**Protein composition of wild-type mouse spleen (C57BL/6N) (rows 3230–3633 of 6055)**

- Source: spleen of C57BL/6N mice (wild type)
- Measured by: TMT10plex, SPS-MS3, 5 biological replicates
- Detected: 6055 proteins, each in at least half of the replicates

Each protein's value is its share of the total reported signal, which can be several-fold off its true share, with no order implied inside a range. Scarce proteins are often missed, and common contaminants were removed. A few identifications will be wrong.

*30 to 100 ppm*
- 2410004B18Rik [Q9CWU4]
- Aacs [Q9D2R0]
- Agfg2 [Q80WC7]
- Agrn [A2ASQ1]
- Akap8l [Q9R0L7]
- Alkbh3 [Q8K1E6]
- Anapc7 [Q9WVM3]
- Ano6 [Q6P9J9]
- Arhgef12 [F8VQN6]
- Arl6ip4 [Q9JM93]
- Atad2 [Q8CDM1]
- Atf7ip [Q7TT18]
- Brd3 [Q8K2F0]
- Bud13 [Q8R149]
- Bysl [O54825]
- Carm1 [Q9WVG6]
- Celf1 [P28659]
- Cep120 [Q7TSG1]
- Ces2c [Q91WG0]
- Cfap36 [Q8C6E0]
- Chchd2 [Q9D1L0]
- Chd1l [Q9CXF7]
- Chmp6 [P0C0A3]
- Clcc1 [Q99LI2]
- Cmbl [Q8R1G2]
- Coa6 [Q8BGD8]
- Coa7 [Q921H9]
- Colgalt1 [Q8K297]
- Commd5 [Q8R395]
- Coq7 [P97478]
- Crtc3 [Q91X84]
- Cybb [Q61093]
- Cytip [Q91VY6]
- Dapk3 [O54784]
- Ddt [O35215]
- Dennd4b [Q3U1Y4]
- Dis3l [Q8C0S1]
- Dmxl1 [Q6PNC0]
- Dnm3 [Q8BZ98]
- Dnttip1 [Q99LB0]
- Dzip3 [Q7TPV2]
- Eif3m [Q99JX4]
- Ercc4 [Q9QZD4]
- Ero1a [Q8R180]
- Erp27 [Q9D8U3]
- Faf2 [Q3TDN2]
- Fcer2 [P20693]
- Fra10ac1 [Q8BP78]
- Frmd4a [Q8BIE6]
- Gabpb2 [P81069]
- Gcfc2 [Q8BKT3]
- Gdpd2 [Q9ESM6]
- Gng12 [Q9DAS9]
- Golga1 [Q9CW79]
- Golm1 [Q91XA2]
- Haus6 [Q6NV99]
- Hddc2 [Q3SXD3]
- Hspa13 [Q8BM72]
- Igkv8-24 [A0A140T8P5]
- Igkv8-28 [A0A075B5N3]
- Igtp [Q9DCE9]
- Incenp [Q9WU62]
- Irag1 [Q9WUX5]
- Itgb7 [P26011]
- Jade2 [Q6ZQF7]
- Klhdc4 [Q921I2]
- Lipe [P54310]
- Llph [Q9D945]
- Map3k5 [O35099]
- Mapk14 [P47811]
- Memo1 [Q91VH6]
- Metap1 [Q8BP48]
- Mga [A2AWL7]
- Mlkl [Q9D2Y4]
- Mrpl14 [Q9D1I6]
- Mrps11 [Q9DCA2]
- Mrps27 [Q8BK72]
- Mthfd2 [P18155]
- Mtmr12 [Q80TA6]
- Nde1 [Q9CZA6]
- Ndufaf2 [Q59J78]
- Nfyc [P70353]
- Nif3l1 [Q9EQ80]
- Nop53 [Q8BK35]
- Odr4 [Q4PJX1]
- Ogfr [Q99PG2]
- Oxr1 [E9Q0A7]
- Oxsr1 [Q6P9R2]
- P01843 – Ig lambda-1 chain C region
- P4ha1 [Q60715]
- Pak1 [O88643]
- Phc2 [Q9QWH1]
- Pik3c2a [Q61194]
- Pik3cd [O35904]
- Pikfyve [Q9Z1T6]
- Pla2g15 [Q8VEB4]
- Pold2 [O35654]
- Polr2c [P97760]
- Ppil3 [Q9D6L8]
- Ppp6r3 [Q922D4]
- Prkg1 [P0C605]
- Prpf18 [Q8BM39]
- Psph [Q99LS3]
- Rab8b [P61028]
- Ranbp10 [Q6VN19]
- Raph1 [F2Z3U3]
- Rbl2 [Q64700]
- Rbm12b2/Rbm12b1 [Q66JV4]
- Rc3h1 [Q4VGL6]
- Rfc3 [Q8R323]
- Rfxap [Q8VCG9]
- Rpp30 [O88796]
- Rreb1 [Q3UH06]
- Rtf2 [Q99K95]
- Samsn1 [P57725]
- Scyl1 [Q9EQC5]
- Serpini2 [Q9JK88]
- Sfr1 [Q8BP27]
- Sfswap [Q3USH5]
- Smg6 [P61406]
- Smg9 [Q9DB90]
- Snrpf [P62307]
- Sox6 [P40645]
- Srek1 [Q8BZX4]
- Ssr3 [Q9DCF9]
- Syap1 [Q9D5V6]
- Sytl4 [Q9R0Q1]
- Taf10 [Q8K0H5]
- Tcirg1 [Q9JHF5]
- Tcp11l2 [Q8K1H7]
- Terf2 [O35144]
- Tmf1 [B9EKI3]
- Tradd [Q3U0V2]
- Trmt2a [Q8BNV1]
- Trp53i11 [Q4QQM4]
- Tsc22d3 [Q9Z2S7]
- Txlng [Q8BHN1]
- Upf3b [Q3ULL6]
- Vipas39 [Q8BGQ1]
- Vps26b [Q8C0E2]
- Vps33b [P59016]
- Wdr74 [Q8VCG3]
- Wdr82 [Q8BFQ4]
- Wwp2 [Q9DBH0]
- Zgpat [Q8VDM1]
- Znf787 [Q8BIF9]

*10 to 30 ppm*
- 5031439G07Rik [Q3UE31]
- Abcg3 [Q99P81]
- Abl1 [P00520]
- Acbd6 [Q9D061]
- Acp6 [Q8BP40]
- Adam10 [O35598]
- Aldh1l2 [Q8K009]
- Amdhd2 [Q8JZV7]
- Ankmy2 [Q3TPE9]
- Aqr [Q8CFQ3]
- Arf5 [P84084]
- Arhgap27 [A2AB59]
- Arhgap5 [P97393]
- Arid2 [E9Q7E2]
- Armc10 [Q9D0L7]
- Arrb2 [Q91YI4]
- Ash2l [Q91X20]
- Atp2b4 [Q6Q477]
- Atp8a1 [P70704]
- Aurkaip1 [Q9DCJ7]
- Aven [Q9D9K3]
- Bax [Q07813]
- Baz2a [Q91YE5]
- Bclaf3 [A2AG58]
- Bloc1s2 [Q9CWG9]
- Bloc1s3 [Q5U5M8]
- Bop1 [P97452]
- Brap [Q99MP8]
- Bst2 [Q8R2Q8]
- C1qa [P98086]
- C1qb [P14106]
- Carnmt1 [Q80UY1]
- Ccdc102a [Q3TMW1]
- Ccdc91 [Q9D8L5]
- Cd177 [Q8R2S8]
- Cd200 [O54901]
- Cd4 [P06332]
- Cd48 [P18181]
- Cd79b [P15530]
- Cd82 [P40237]
- Cdc26 [Q99JP4]
- Cdc40 [Q9DC48]
- Cdc42ep1 [Q91W92]
- Cdh5 [P55284]
- Chd1 [P40201]
- Ciao2b [Q9D187]
- Clps [Q9CQC2]
- Cntrob [Q8CB62]
- Commd2 [Q8BXC6]
- Cwc27 [Q3TKY6]
- Cwf19l2 [Q8BG79]
- Cyfip1 [Q7TMB8]
- Dcaf8 [Q8N7N5]
- Dchs1 [E9PVD3]
- Dctn6 [Q9WUB4]
- Ddhd1 [Q80YA3]
- Ddost [O54734]
- Ddx31 [Q6NZQ2]
- Derpc [P0CG14]
- Dhrs7b [Q99J47]
- Dhx36 [Q8VHK9]
- Dhx8 [A2A4P0]
- Dlg2 [Q91XM9]
- Dnajb6 [O54946]
- Dnajc1 [Q61712]
- Dynll2 [Q9D0M5]
- Eef2k [O08796]
- Efemp1 [Q8BPB5]
- Eif1a [Q60872]
- Enah [Q03173]
- Enoph1 [Q8BGB7]
- Epdr1 [Q99M71]
- Epn2 [Q8CHU3]
- Exoc6 [Q8R313]
- Exosc4 [Q921I9]
- F9 [P16294]
- Fgf1 [P61148]
- Frmd4b [Q920B0]
- Gas7 [Q60780]
- Gatm [Q9D964]
- Gba1 [P17439]
- Gfus [P23591]
- Gmppa [Q922H4]
- Gpatch4 [Q3TFK5]
- Gtf2e1 [Q9D0D5]
- Gtf3c1 [Q8K284]
- H2-DMa [P28078]
- H2-Q7/H2-Q9 [P14429]
- Haus1 [Q8BHX1]
- Hk3 [Q3TRM8]
- Hsd17b11 [Q9EQ06]
- Iglc2 [P01844]
- Imp4 [Q8VHZ7]
- Impact [O55091]
- Impdh1 [P50096]
- IntS13 [Q8QZV7]
- Irf2bpl [Q8K3X4]
- Isg20 [Q9JL16]
- Itga2 [Q62469]
- Itga9 [B8JK39]
- Itpkb [B2RXC2]
- Jund [P15066]
- Kat7 [Q5SVQ0]
- Kcnab2 [P62482]
- Khdc4 [Q3TCX3]
- Kif15 [Q6P9L6]
- Kif2c [Q922S8]
- Klf13 [Q9JJZ6]
- Kng2 [Q6S9I0]
- Kpna3 [O35344]
- Leng8 [Q8CBY3]
- Lims2 [Q91XD2]
- Llgl1 [Q80Y17]
- Lrg1 [Q91XL1]
- Ltv1 [Q6NSQ7]
- Macf1 [B1ARU1]
- Madd [A2AGQ7]
- Marcksl1 [P28667]
- Mcmbp [Q8R3C0]
- Mcts1 [Q9DB27]
- Med10 [Q9CXU0]
- Mrpl2 [Q9D773]
- Mrpl47 [Q8K2Y7]
- Mrps12 [O35680]
- Mrps16 [Q9CPX7]
- Mrps18b [Q99N84]
- Mrps7 [Q80X85]
- Mtch2 [Q791V5]
- Mthfs [Q9D110]
- Mtr [A6H5Y3]
- N4bp2 [F8VQG7]
- Ncam1 [P13595]
- Ncln [Q8VCM8]
- Ncoa2 [Q61026]
- Ndufb1 [P0DN34]
- Nipsnap3b [Q9CQE1]
- Nol10 [Q5RJG1]
- Nop9 [Q8BMC4]
- Nova2 [A0A1W2P872]
- Nsmce2 [Q91VT1]
- Nsun6 [Q7TS68]
- Ntan1 [Q64311]
- Nudcd1 [Q6PIP5]
- Nup42 [Q8CIC2]
- Oas1a [P11928]
- Parp2 [O88554]
- Pax5 [Q02650]
- Pdcd6 [P12815]
- Pde5a [Q8CG03]
- Pdpk1 [Q9Z2A0]
- Pdzd11 [Q9CZG9]
- Pelp1 [Q9DBD5]
- Pip4k2c [Q91XU3]
- Pkn2 [Q8BWW9]
- Plcd1 [Q8R3B1]
- Plekha1 [Q8BUL6]
- Plekha5 [E9Q6H8]
- Plin1 [Q8CGN5]
- Plxnd1 [Q3UH93]
- Pnisr [A2AJT4]
- Pno1 [Q9CPS7]
- Polr1d [P97304]
- Polr1g [Q76KJ5]
- Pphln1 [Q8K2H1]
- Pram1 [Q6BCL1]
- Prg2 [Q61878]
- Pros1 [Q08761]
- Ptpn22 [P29352]
- Pus7l [Q8CE46]
- Q9CRC3 – UPF0235 protein C15orf40 homolog
- Rab3il1 [Q8VDV3]
- Ralbp1 [Q62172]
- Rasa1 [E9PYG6]
- Rb1cc1 [Q9ESK9]
- Rbx1 [P62878]
- Rchy1 [Q9CR50]
- Rfesd [Q8K2P6]
- Rgs3 [Q9DC04]
- Rhbdf2 [Q80WQ6]
- Rilp [Q5ND29]
- Rnase4 [Q9JJH1]
- Rnf181 [Q9CY62]
- rp9 [P97762]
- Rpa2 [Q62193]
- Rpp38 [Q80UU2]
- Rps6kb2 [Q9Z1M4]
- S100a16 [Q9D708]
- Samd9l [Q69Z37]
- Sars2 [Q9JJL8]
- Satb1 [Q60611]
- Selenbp1 [P17563]
- Septin5 [Q9Z2Q6]
- Setdb1 [O88974]
- Sf3b6 [P59708]
- Sgpl1 [Q8R0X7]
- Sh2d3c [Q9QZS8]
- Sh3pxd2b [A2AAY5]
- Skic8 [Q9ERF3]
- Slc12a7 [Q9WVL3]
- Slc2a3 [P32037]
- Slx9 [P58468]
- Smad3 [Q8BUN5]
- Snupn [Q80W37]
- Snx29 [Q9D3S3]
- Sorbs3 [Q9R1Z8]
- Sorl1 [O88307]
- Spcs2 [Q9CYN2]
- Spout1 [Q3UHX9]
- Sqstm1 [Q64337]
- Srcap [A0A087WNX7]
- Stat2 [Q9WVL2]
- Sting1 [Q3TBT3]
- Stx4 [P70452]
- Sumo1 [P63166]
- Supt4h1b/Supt4h1a [Q9Z199]
- Taf9 [Q8VI33]
- Tango2 [P54797]
- Tbl2 [Q9R099]
- Tcf20 [Q9EPQ8]
- Terf2ip [Q91VL8]
- Thap11 [Q9JJD0]
- Thbd [P15306]
- Thtpa [Q8JZL3]
- Tmcc3 [Q8R310]
- Tmem214 [Q8BM55]
- Tprkb [Q8QZZ7]
- Treml4 [Q3LRV9]
- Trim26 [Q99PN3]
- Trim3 [Q9R1R2]
- Trim34a/Trim34b [Q99PP6]
- Trmt1l [A2RSY6]
- Trub1 [Q8C0D0]
- Ttc1 [Q91Z38]
- Ttc5 [Q99LG4]
- Ttll12 [Q3UDE2]
- Tut1 [Q8R3F9]
- Ube4b [Q9ES00]
- Ubfd1 [Q78JW9]
- Ubl5 [Q9EPV8]
- Ubn1 [Q4G0F8]
- Ubqln4 [Q99NB8]
- Uchl1 [Q9R0P9]
- Unc13d [B2RUP2]
- Uqcc2 [Q9CQY6]
- Utp23 [Q9CX11]
- Utp6 [Q8VCY6]
- Vps26c [O35075]
- Wdr3 [Q8BHB4]
- Wdr55 [Q9CX97]
- Xaf1 [Q5NBU8]
- Xpo5 [Q924C1]
- Zc3h12a [Q5D1E7]
- Zc3h7b [F8VPP8]
- Zfp185 [A2BI37]
- Zfp740 [D3Z4A3]
- Zfp825 [K7N5X2]
- Zfyve19 [Q9DAZ9]
- Zw10 [O54692]